Oryza sativa Os01g0179300 protein (Os01g0179300) [A0A0P0UYV5]

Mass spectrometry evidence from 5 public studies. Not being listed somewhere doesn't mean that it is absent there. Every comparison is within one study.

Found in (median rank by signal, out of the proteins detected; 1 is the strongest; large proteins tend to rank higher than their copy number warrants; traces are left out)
• seed — #830 of 6000 (1 study)
• cultured cells — #1200 of 1900 (1 study)
• seedling — #2000 of 4200 (1 study)
• leaf — #3700 of 7500 (3 studies, 2100 to 4100)

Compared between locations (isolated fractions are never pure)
• Oryza sativa | seed vs leaf | 3.6× higher (n=3)